Title: VCP/p97-associated proteins in uninfected human Huh7.5 hepatoma cells: HA-VCP pull-down versus empty-vector control

Huh7.5 hepatoma cells stably expressing HA-tagged VCP (p97), or carrying an empty lentiviral vector, were left uninfected and subjected to anti-HA immunoprecipitation. VCP is a hexameric AAA+ ATPase that uses ubiquitin-binding cofactors to extract ubiquitinated proteins from membranes and complexes, notably in ER-associated degradation (ERAD), and it is required for flavivirus replication organelle formation.

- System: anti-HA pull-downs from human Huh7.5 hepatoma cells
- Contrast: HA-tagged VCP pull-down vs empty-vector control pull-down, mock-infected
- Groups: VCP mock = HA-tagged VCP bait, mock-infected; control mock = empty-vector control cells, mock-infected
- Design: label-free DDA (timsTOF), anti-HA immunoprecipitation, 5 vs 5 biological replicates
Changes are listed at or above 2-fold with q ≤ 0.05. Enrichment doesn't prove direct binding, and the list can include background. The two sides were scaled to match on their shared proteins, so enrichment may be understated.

Of 616 proteins compared, 53 were enriched.

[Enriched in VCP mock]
gene	protein_name	factor
NSFL1C	NSFL1 cofactor p47	830-fold
FAF2	FAS-associated factor 2	510-fold
VCP	Transitional endoplasmic reticulum ATPase	340-fold
RPS27A/UBC/UBB/…	Ubiquitin-ribosomal protein eS31 fusion protein	45-fold
DHX30	ATP-dependent RNA helicase DHX30	40-fold
DNAJA1	DnaJ homolog subfamily A member 1	8.3-fold
ALDH1A1	Aldehyde dehydrogenase 1A1	7.6-fold
PSMC6	26S proteasome regulatory subunit 10B	7.3-fold
FASN	Fatty acid synthase	6.5-fold
ALDH16A1	Aldehyde dehydrogenase family 16 member A1	6.3-fold
PSMD2	26S proteasome non-ATPase regulatory subunit 2	6.1-fold
EIF3F	Eukaryotic translation initiation factor 3 subunit F	5.3-fold
MCM3	DNA replication licensing factor MCM3	3.9-fold
PSMC2	26S proteasome regulatory subunit 7	3.8-fold
PSMD13	26S proteasome non-ATPase regulatory subunit 13	3.4-fold
RPS27L	Ribosomal protein eS27-like	2.3-fold

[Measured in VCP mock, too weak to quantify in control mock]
gene	protein	replicates_detected
CALU	Calumenin	4/5
NPLOC4	Nuclear protein localization protein 4 homolog	5/5
CENPF	Centromere protein F	5/5
ASPSCR1	Tether containing UBX domain for GLUT4	5/5
UFD1	Ubiquitin recognition factor in ER-associated degradation protein 1	5/5
ERLIN1	Erlin-1	5/5
SYVN1	E3 ubiquitin-protein ligase synoviolin	5/5
PEX6	Peroxisomal ATPase PEX6	5/5
UBXN2A	UBX domain-containing protein 2A	5/5
UBAC2	Ubiquitin-associated domain-containing protein 2	5/5
AMFR	E3 ubiquitin-protein ligase AMFR	5/5
ERLIN2	Erlin-2	5/5
UBXN2B	UBX domain-containing protein 2B	5/5
DERL1	Derlin-1	5/5
UBXN6	UBX domain-containing protein 6	5/5
GOLGA3	Golgin subfamily A member 3	5/5
FAM8A1	Protein FAM8A1	5/5
SEL1L	Protein sel-1 homolog 1	5/5
VCPIP1	Deubiquitinating protein VCPIP1	5/5
SQLE	Squalene monooxygenase	5/5
VCF1	Protein VCF1	5/5
SQSTM1	Sequestosome-1	5/5
ERLEC1	Endoplasmic reticulum lectin 1	5/5
OS9	Protein OS-9	5/5
SELENOS	Selenoprotein S	5/5
RPA3	Replication protein A 14 kDa subunit	5/5
AUP1	Lipid droplet-regulating VLDL assembly factor AUP1	4/5
UBE4A	Ubiquitin conjugation factor E4 A	4/5
HMGCR	3-hydroxy-3-methylglutaryl-coenzyme A reductase	5/5
RPA2	Replication protein A 32 kDa subunit	4/5
SURF4	Surfeit locus protein 4	5/5
SACM1L	Phosphatidylinositol-3-phosphatase SAC1	4/5
UBXN8	UBX domain-containing protein 8	4/5
VDAC2	Non-selective voltage-gated ion channel VDAC2	4/5
FADS1	Acyl-CoA (8-3)-desaturase	5/5
HSPA1A/HSPA1B	Heat shock 70 kDa protein 1A	4/5
UBXN1	UBX domain-containing protein 1	4/5

The most enriched partners are classical VCP adaptors, NSFL1C (p47), FAF2, the NPLOC4–UFD1 heterodimer, ASPSCR1 and UBXN2A, together with ubiquitin. The ER membrane ERAD machinery is also captured, including the E3 ligases SYVN1 (HRD1) and AMFR (gp78), ERLIN1/2 and UBAC2, alongside proteasome regulatory subunits.